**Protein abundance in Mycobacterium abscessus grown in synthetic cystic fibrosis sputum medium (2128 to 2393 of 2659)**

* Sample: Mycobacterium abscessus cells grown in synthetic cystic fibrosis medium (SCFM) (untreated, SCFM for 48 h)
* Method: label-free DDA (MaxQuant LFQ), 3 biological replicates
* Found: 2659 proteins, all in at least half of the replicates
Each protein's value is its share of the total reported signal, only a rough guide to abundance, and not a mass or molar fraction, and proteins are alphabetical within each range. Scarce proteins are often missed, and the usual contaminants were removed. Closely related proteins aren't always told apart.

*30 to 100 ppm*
* eutB Ethanolamine ammonia-lyase large subunit [B1MGF8]
* glgB 1,4-alpha-glucan branching enzyme GlgB [B1MLX6]
* hisI Phosphoribosyl-AMP cyclohydrolase [B1MBX2]
* MAB_0013c Probable arylamine n-acetyl transferase [B1ME52]
* MAB_0035c Probable penicillin-binding protein PbpA [B1ME73]
* MAB_0071c Sulfurtransferase [B1MEA7]
* MAB_0114 Transmembrane protein [B1MEF0]
* MAB_0174 Transmembrane protein [B1MEL0]
* MAB_0205c Transmembrane protein alanine and leucine rich [B1MEP1]
* MAB_0283c Transmembrane protein [B1MFI3]
* MAB_0362c N-acetylglucosamine-6-phosphate deacetylase NagA [B1MFR1]
* MAB_0396c Lumazine-binding domain [B1MFU5]
* MAB_0445 Three-Cys-motif partner protein TcmP [B1MGL0]
* MAB_0599 Probable transcriptional regulator TetR family [B1MH13]
* MAB_0641 Putative HAD-superfamily hydrolase [B1MH55]
* MAB_0753c tRNA-dihydrouridine synthase [B1MI27]
* MAB_0821 Probable 4-aminobutyrate aminotransferase (GabT) [B1MI93]
* MAB_0824 Putative L-carnitine dehydratase [B1MI96]
* MAB_0891c Putative HTH-type transcriptional regulator MarR [B1MJ29]
* MAB_1010c Putative MCE family protein [B1MJE4]
* MAB_1072c Pobable propionyl-CoA carboxylase beta subunit AccD2 [B1MJK6]
* MAB_1119 DUF5642 domain-containing protein [B1MKB5]
* MAB_1133c Putative serine/threonine protein kinase [B1MKC9]
* MAB_1313 Probable transcriptional regulator, AraC family [B1MLH4]
* MAB_1325c Probable NADPH dependent 2,4-dienoyl-CoA reductase FadH [B1MLI6]
* MAB_1346 Glycosyltransferase 2-like domain-containing protein [B1MLK7]
* MAB_1546c Trehalose 2-sulfotransferase [B1MMR9]
* MAB_1637 Transglutaminase-like [B1MN10]
* MAB_1652 Probable sulfate ABC transporter, sulfate-binding protein SubI [B1MN25]
* MAB_1655 Probable sulfate ABC transporter, ATP-binding protein SysA [B1MN28]
* MAB_1826 DUF2971 domain-containing protein [B1MNK8]
* MAB_1867 GGDEF domain-containing protein [B1MNP9]
* MAB_1889 Probable L-carnitine dehydratase [B1MNS1]
* MAB_1900c Putative low molecular weight protein tyrosine phosphatase [B1MNT2]
* MAB_2145 NADH-quinone oxidoreductase, L subunit NuoL [B1MAF5]
* MAB_2160c Putative lipoprotein LppK [B1MAH0]
* MAB_2210c Putative membrane protein, MmpL family [B1MAM0]
* MAB_2316 Probable acid-CoA ligase [B1MAX6]
* MAB_2351c Putative transcriptional regulator, TetR family [B1MB11]
* MAB_2478c Activator of Hsp90 ATPase homologue 1-like C-terminal domain-containing protein [B1MBD8]
* MAB_2593 Putative transcriptional regulator, TetR [B1MBQ3]
* MAB_2750c Probable transcriptional regulatory protein [B1MC58]
* MAB_2927c Putative hydrolase [B1MCN4]
* MAB_2993c Amino acid permease [B1MCV0]
* MAB_3012 Probable methylated-DNA--protein-cysteine methyltransferase [B1MCW9]
* MAB_3057 Zinc finger CGNR domain-containing protein [B1MD14]
* MAB_3075c Secreted protein [B1MD32]
* MAB_3173c Histidine kinase [B1MDC9]
* MAB_3186c Phosphatidate cytidylyltransferase [B1MDE2]
* MAB_3249 Secreted protein [B1MDK6]
* MAB_3318 Putative regulatory protein [B1MDS5]
* MAB_3325c Probable saccharopine dehydrogenase [B1MDT2]
* MAB_3355 Putative secreted hydrolase [B1MDW2]
* MAB_3495 Haemophore haem-binding domain-containing protein [B1MEW5]
* MAB_3532 Conserved alanine and valine rich protein [B1MF02]
* MAB_3547 Ribosome small subunit-dependent GTPase A [B1MF17]
* MAB_3566c Putative cyclase [B1MF35]
* MAB_3684c Putative exodeoxyribonuclease [B1MG13]
* MAB_3737c tRNA threonylcarbamoyladenosine biosynthesis protein TsaE [B1MG66]
* MAB_3738c Putative hydrolase alpha/beta fold [B1MG67]
* MAB_3824 Phenylacetic acid degradation-like protein [B1MGF4]
* MAB_3974c Putative cytochrome C biogenesis protein ResB [B1MHG7]
* MAB_4003c Putative UDP-glucose 4-epimerase GalE1 [B1MHJ6]
* MAB_4014 Bacteriophage protein [B1MHK7]
* MAB_4061c L,D-transpeptidase [B1MHQ4]
* MAB_4158 Probable acyl-CoA dehydrogenase FadE [B1MIL0]
* MAB_4177c Sulfotransferase [B1MIM9]
* MAB_4215c Putative ABC transporter, ATP-binding protein [B1MIR7]
* MAB_4361 Hypothetical fumarylacetoacetate hydrolase family [B1MJS5]
* MAB_4411c Putative transcriptional regulator, GntR family [B1MJX4]
* MAB_4734 Probable dehydrogenase [B1MM17]
* MAB_4785 DoxX family protein [B1MM68]
* MAB_4844c Putative regulatory protein, ArsR family [B1MMC7]
* MAB_4867c Probable dCTP deaminase/DeoxyUTP pyrophosphatase [B1MMF0]
* MAB_4890 Uncharacterized protein [B1MMH3]
* MAB_4939 Anti-sigma-M factor RsmA [B1MMM2]
* MAB_4947 Beta-lactamase-like protein [B1MN89]
* mraY Phospho-N-acetylmuramoyl-pentapeptide-transferase [B1MP34]
* mshA D-inositol 3-phosphate glycosyltransferase [B1MHQ0]
* mshB 1D-myo-inositol 2-acetamido-2-deoxy-alpha-D-glucopyranoside deacetylase [B1MLH7]
* tadA tRNA-specific adenosine deaminase [B1MFG8]
* ureC Urease subunit alpha [B1MB85]
* uvrC UvrABC system protein C [B1MC92]
* xseA Exodeoxyribonuclease 7 large subunit [B1MKQ1]

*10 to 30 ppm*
* aroQ 3-dehydroquinate dehydratase [B1MCE8]
* bioD ATP-dependent dethiobiotin synthetase BioD [B1MBZ5]
* dnaE2 Error-prone DNA polymerase [B1MG32]
* fbiD Phosphoenolpyruvate guanylyltransferase [B1MDP6]
* MA Possible nitrate/nitrite response transcriptional regulatory protein NarL (LuxR family) [B1ME96]
* MAB_0028c DUF2581 domain-containing protein [B1ME66]
* MAB_0082c Transcription regulator PadR N-terminal domain-containing protein [B1MEB8]
* MAB_0113 DUF955 domain-containing protein [B1MEE9]
* MAB_0248c Putative regulatory protein, TetR family [B1MFE8]
* MAB_0276 Probable cytochrome P450 [B1MFH6]
* MAB_0357c CHAT domain-containing protein [B1MFQ6]
* MAB_0367c SnoaL-like domain-containing protein [B1MFR6]
* MAB_0374c Glutamate--cysteine ligase, GCS2 [B1MFS3]
* MAB_0402 SGNH hydrolase-type esterase domain-containing protein [B1MFV1]
* MAB_0420 Nudix hydrolase domain-containing protein [B1MFW9]
* MAB_0441 IrrE N-terminal-like domain-containing protein [B1MGK6]
* MAB_0509c Aminopeptidase N [B1MGS4]
* MAB_0547c Putative iron compound ABC transporter,substrate-binding protein [B1MGW2]
* MAB_0582c Secreted protein [B1MGZ6]
* MAB_0588c Porphyromonas-type peptidyl-arginine deiminase [B1MH02]
* MAB_0605c Putative CoA-transferase alpha subunit [B1MH19]
* MAB_0652 Lumazine-binding domain [B1MHS8]
* MAB_0661 Putative long chain fatty acid-coA ligase [B1MHT7]
* MAB_0686 Putative transcription regulator, TetR family [B1MHW1]
* MAB_0711 Bacterial SCP orthologue domain-containing protein [B1MHY5]
* MAB_0731 Probable aminotransferase, class IV [B1MI05]
* MAB_0759c Putative dehydrogenase (3-hydroxybutyryl-CoA dehydrogenase FadB) [B1MI33]
* MAB_0835c Putative transcriptional regulator, TetR family [B1MIA7]
* MAB_0892c Putative transcriptional regulator, AsnC family [B1MJ30]
* MAB_0917c Probable cytochrome P450 [B1MJ55]
* MAB_0941 DUF2252 domain-containing protein [B1MJ77]
* MAB_0975c Peroxide stress protein YaaA [B1MJB1]
* MAB_1007c Putative MCE family protein [B1MJE1]
* MAB_1136 Possible transcriptional regulatory protein TetR [B1MKD2]
* MAB_1160 Deferrochelatase [B1MKF6]
* MAB_1219 Probable short-chain dehydrogenase/reductase [B1MKL5]
* MAB_1246c Histidine kinase [B1MKP2]
* MAB_1249 Asp23/Gls24 family envelope stress response protein [B1MKP5]
* MAB_1258c DUF6542 domain-containing protein [B1MKQ4]
* MAB_1265c Uroporphyrin-III C-methyltransferase [B1MKR1]
* MAB_1275 Putative ABC transporter, ATP-binding protein [B1MKS1]
* MAB_1278 O-acyltransferase WSD1-like N-terminal domain-containing protein [B1MKS4]
* MAB_1295c Probable O-methyltransferase OMT [B1MLF6]
* MAB_1344c Putative DTDP-glucose-4,6-dehydratase-related protein [B1MLK5]
* MAB_1345 Dihydropteroate synthase [B1MLK6]
* MAB_1348 DivIVA domain-containing protein [B1MLK9]
* MAB_1349 Probable DNA-3-methyladenine glycosylase I TagA [B1MLL0]
* MAB_1474c Nicotinate phosphoribosyltransferase [B1MLY3]
* MAB_1493c Probable enoyl-CoA hydratase/isomerase [B1MM02]
* MAB_1494 Putative TetR-family transcriptional regulator [B1MM03]
* MAB_1509 Transmembrane protein [B1MMN3]
* MAB_1545c Sulfate adenylyltransferase subunit 2 [B1MMR8]
* MAB_1564c Putative pirin-like protein [B1MMT7]
* MAB_1579 Antigen 85-B [B1MMV2]
* MAB_1600c Glyoxalase-like domain-containing protein [B1MMX3]
* MAB_1712 VIT family protein [B1MN85]
* MAB_1763 HTH cro/C1-type domain-containing protein [B1MNE7]
* MAB_1854c Alpha-1,4 glucan phosphorylase [B1MNN6]
* MAB_1885 Lipoprotein [B1MNR7]
* MAB_1977 Putative methyltransferase [B1MP08]
* MAB_1985 Conserved hypothtical membrane protein [B1MP16]
* MAB_2071 Probable short-chain dehydrogenase/reductase [B1MPA1]
* MAB_2081 Probable acyl CoA dehydrogenase [B1MPB1]
* MAB_2107 Uncharacterized protein [B1MPD7]
* MAB_2111 Putative phosphatidylinositol 3-and 4-kinase [B1MPE1]
* MAB_2120c Putative polyketide synthase MbtC [B1MPF0]
* MAB_2194 Probabme short-chain dehydrogenase/reductase [B1MAK4]
* MAB_2230c Hypothetical PPE family protein [B1MAP0]
* MAB_2245 Putative anthranilate synthase component I TrpE2/ Salicylate synthase MbtI [B1MAQ5]
* MAB_2305c Secreted protein [B1MAW5]
* MAB_2333c Putative 3-methyladenine DNA glycosylase AlkA [B1MAZ3]
* MAB_2344 DUF4352 domain-containing protein [B1MB04]
* MAB_2346 DUF4352 domain-containing protein [B1MB06]
* MAB_2368 Segregation and condensation protein A [B1MB28]
* MAB_2382 Pyridoxamine 5-phosphate oxidase putative domain-containing protein [B1MB42]
* MAB_2388 VOC domain-containing protein [B1MB48]
* MAB_2410c CBS domain-containing protein [B1MB70]
* MAB_2441 UspA domain-containing protein [B1MBA1]
* MAB_2499c Putative hydrolase, alpha/beta fold [B1MBF9]
* MAB_2512 STAS domain-containing protein [B1MBH2]
* MAB_2544c Putative agmatine deiminase [B1MBK4]
* MAB_2562c Probable transcriptional regulatory protein ArsR [B1MBM2]
* MAB_2618 Nucleic-acid-binding protein containing a Zn-ribbon [B1MBS8]
* MAB_2630 Probable integral membrane cytochrome D ubiquinol oxidase (Subunit I) CydA [B1MBT9]
* MAB_2646c Tryptophan-associated transmembrane protein [B1MBV5]
* MAB_2653c PucR C-terminal helix-turn-helix domain-containing protein [B1MBW2]
* MAB_2671 Deazaflavin-dependent nitroreductase family protein [B1MBY0]
* MAB_2740c Probable oxidoreductase [B1MC48]
* MAB_2794c DUF2581 domain-containing protein [B1MCA2]
* MAB_2857c Transglutaminase-like domain-containing protein [B1MCG5]
* MAB_2895c Putative acyltransferase [B1MCK3]
* MAB_29 Oxo-4-hydroxy-4-carboxy-5-ureidoimidazoline decarboxylase domain-containing protein [B1MCN8]
* MAB_2926c Putative oxidoreductase (Molybdopterin dehydrogenase) [B1MCN3]
* MAB_2935c Polysaccharide deacetylase family protein [B1MCP2]
* MAB_2939 HpcH/HpaI aldolase/citrate lyase domain-containing protein [B1MCP6]
* MAB_2948c Probable short-chain dehydrogenase/reductase [B1MCQ5]
* MAB_2964 SnoaL-like domain-containing protein [B1MCS1]
* MAB_2971c Putative oxidoreductase [B1MCS8]
* MAB_2972 MPT63-like domain-containing protein [B1MCS9]
* MAB_3006 LytR/CpsA/Psr regulator C-terminal domain-containing protein [B1MCW3]
* MAB_3027 Transmembrane protein [B1MCY4]
* MAB_3041 Putative biotin sulfoxide reductase BisC [B1MCZ8]
* MAB_3045c Conserved alanine rich protein [B1MD02]
* MAB_3118c Calcineurin-like phosphoesterase domain-containing protein [B1MD74]
* MAB_3121c DUF2277 domain-containing protein [B1MD77]
* MAB_3134c HTH-type transcriptional repressor nsrR [B1MD90]
* MAB_3176c HTH cro/C1-type domain-containing protein [B1MDD2]
* MAB_3199c Putative transcriptional regulator, TetR family [B1MDF5]
* MAB_3234 Probable D-alanyl-D-alanine carboxypeptidase DacB [B1MDJ1]
* MAB_3285 Thiamine-monophosphate kinase [B1MDP2]
* MAB_3311c Carboxymuconolactone decarboxylase-like domain-containing protein [B1MDR8]
* MAB_3339 Putative sensory transduction protein [B1MDU6]
* MAB_3366 Possible glycosyl transferase [B1MDX3]
* MAB_3383c Nudix hydrolase domain-containing protein [B1MDZ0]
* MAB_3391 YCII-related domain-containing protein [B1MDZ8]
* MAB_3392 Deazaflavin-dependent nitroreductase [B1MDZ9]
* MAB_3422c Putative transcriptional regulator, TetR family [B1ME29]
* MAB_3435 Putative acyl-CoA ligase [B1MEQ5]
* MAB_3458c Putative LysR-family transcriptional regulator [B1MES8]
* MAB_3468 Putative transcriptional regulator, MerR family [B1MET8]
* MAB_3493 Mycobacterium membrane protein [B1MEW3]
* MAB_3559c HTH cro/C1-type domain-containing protein [B1MF29]
* MAB_3586c Putative transcriptional regulator, TetR family [B1MF55]
* MAB_3622c Putative quinone oxidoreductase [B1MF90]
* MAB_3636c Probable acyl-CoA dehydrogenase [B1MFA4]
* MAB_3659c Peptidase M20 domain-containing protein 2 [B1MFY8]
* MAB_3678c Probable alternative RNA polymerase sigma factor SigJ [B1MG07]
* MAB_3680 Strictosidine synthase family protein [B1MG09]
* MAB_3809c Probable cutinase Cut4 [B1MGD9]
* MAB_3832c Mycofactocin system creatinine amidohydrolase family protein MftE [B1MGG2]
* MAB_384 ER-bound oxygenase mpaB/mpaB/Rubber oxygenase catalytic domain-containing protein [B1MGH6]
* MAB_3857c Probable enoyl-coa hydratase/isomerase [B1MGI6]
* MAB_3865 DUF1905 domain-containing protein [B1MGJ4]
* MAB_3878 Probable lipase/esterase LipG [B1MH71]
* MAB_3882c Glycerol-3-phosphate dehydrogenase [B1MH75]
* MAB_3936c Probable phosphoglycerate mutase [B1MHC9]
* MAB_3994c Glutaredoxin family protein [B1MHI7]
* MAB_4009c Deazaflavin-dependent nitroreductase [B1MHK2]
* MAB_4045c Probable ATP-binding protein ABC transporter [B1MHN8]
* MAB_4054c Pyridoxamine 5-phosphate oxidase putative domain-containing protein [B1MHP7]
* MAB_4107c Glycosyltransferase GtfA [B1MIF9]
* MAB_4183c Putative glutamate--cysteine ligase 2 [B1MIN5]
* MAB_4221c Possible mutator protein MutT3 (MutT/nudix family) [B1MIS3]
* MAB_4244c Lumazine-binding protein [B1MIU6]
* MAB_4266c Activator of Hsp90 ATPase homologue 1-like C-terminal domain-containing protein [B1MIW8]
* MAB_4322 Aldehyde dehydrogenase family protein [B1MJN7]
* MAB_4385 Putative oxidoreductase [B1MJU9]
* MAB_4409 Probable hydrogen peroxide-inducible genes activator [B1MJX2]
* MAB_4427c Putative transcriptional regulator [B1MJZ0]
* MAB_4449c Putative transcriptional regulator, TetR family [B1MK11]
* MAB_4452 Putative transcriptional regulator, MerR family [B1MK14]
* MAB_4468 TfoX N-terminal domain-containing protein [B1MK30]
* MAB_4504c Conserved secreted protein [B1MK66]
* MAB_4520c Putative two-component system sensor kinase [B1MKU4]
* MAB_4533 CoA-binding domain-containing protein [B1MKV7]
* MAB_4543c DUF305 domain-containing protein [B1MKW7]
* MAB_4571 Possible GntR transcriptional regulatory protein [B1MKZ5]
* MAB_4601c Putative YrbE family protein [B1ML25]
* MAB_4631c Putative transcriptional regulator, IclR family [B1ML55]
* MAB_4647 Putative transcriptional regulator, TetR family [B1ML71]
* MAB_4649c Polyketide cyclase / dehydrase and lipid transport [B1ML73]
* MAB_4671c Probable ABC transporter, ATP-binding protein [B1ML94]
* MAB_4694c Glycosyltransferase [B1MLB7]
* MAB_4695c Putative glycosyltransferase/rhamnosyltransferase [B1MLB8]
* MAB_4700c Methyltransferase domain-containing protein [B1MLC3]
* MAB_4710c Putative transcriptional regulator, TetR family [B1MLD3]
* MAB_4718 Trk system potassium uptake protein TrkA [B1MLE1]
* MAB_4736 Thioredoxin-like fold domain-containing protein [B1MM19]
* MAB_4872 Uncharacterized protein [B1MMF5]
* MAB_4895c Replicative DNA helicase [B1MMH8]
* MAB_4910c Putative aminoglycoside phosphotransferase [B1MMJ3]
* MAB_p01 Putative transcriptional rgulator [B1MAD4]
* MAB_p10 Putative resolvase/invertase/recombinase [B1MAE3]
* mca Mycothiol S-conjugate amidase [B1MKJ9]
* menC o-succinylbenzoate synthase [B1MHC8]
* murT Lipid II isoglutaminyl synthase (glutamine-hydrolyzing) subunit MurT [B1MFM3]
* nuoN NADH-quinone oxidoreductase subunit N [B1MAF7]
* rsmA Ribosomal RNA small subunit methyltransferase A [B1MKC7]
* tetR DNA-binding transcriptional repressor TetR [B1MM06]
* thiL Thiamine-monophosphate kinase [B1MDP1]
* ureA Urease subunit gamma [B1MB83]
* xerC Tyrosine recombinase XerC [B1MDF9]